## PARP3 – Poly [ADP-ribose] polymerase in Chlorocebus sabaeus

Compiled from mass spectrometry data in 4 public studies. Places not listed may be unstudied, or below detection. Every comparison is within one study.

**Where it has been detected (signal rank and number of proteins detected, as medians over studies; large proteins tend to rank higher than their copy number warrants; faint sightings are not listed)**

* Vero E6 cells	#1800 of 5100 (2 studies, 1700 to 1900)
* COS-7 cells	#2400 of 7900 (1 study)
* Vero E6 cells (Chlorocebus sabaeus with Severe acute respiratory syndrome coronavirus 2)	#2300 of 4400 (3 studies, 1700 to 2700)